xpt Xanthine phosphoribosyltransferase in Pseudomonas putida [Q88CB6]

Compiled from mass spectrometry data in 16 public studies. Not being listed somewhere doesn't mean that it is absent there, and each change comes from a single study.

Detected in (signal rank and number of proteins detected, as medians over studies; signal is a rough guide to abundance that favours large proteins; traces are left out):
cultured cells | rank 710 of 2000 (16 studies, middle half 580 to 780)

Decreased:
engineered Pseudomonas putida KT2440 strain 2162 cells; gacA deletion vs parent strain: 1.5-fold (n=4)
Pseudomonas putida KT2440 wild-type strain cultures; acetate vs glucose as carbon source: 2.1-fold (n=3)
Pseudomonas putida KT2440 CRISPRi strains engineered for isoprenol production; CRISPRi PP_0813+PP_0814+PP_0815 vs control strain: 1.5-fold (n=3)
Pseudomonas putida KT2440 CRISPRi strains engineered for isoprenol production; CRISPRi PP_0814+PP_0815+PP_1506 vs control strain: 1.8-fold (n=3)
Pseudomonas putida KT2440 cells in early exponential growth; 30 mM NaF vs no NaF in PP_3125 deletion: 1.9-fold (n=3)
Pseudomonas putida KT2440 cells in early exponential growth; 0.2 mM NaF vs no NaF in crcB deletion: 1.6-fold (n=3)

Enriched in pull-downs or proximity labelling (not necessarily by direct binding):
Pseudomonas putida KT2440 cells labeled in situ and enriched on streptavidin; PQQ2 probe vs native PQQ: 2.1-fold (n=4)
Pseudomonas putida KT2440 cells labeled in situ and enriched on streptavidin; PQQ8 probe vs native PQQ: 2.2-fold (n=4)
Pseudomonas putida KT2440 cells labeled in situ and enriched on streptavidin; PQQ4 probe vs native PQQ: 2.4-fold (n=4)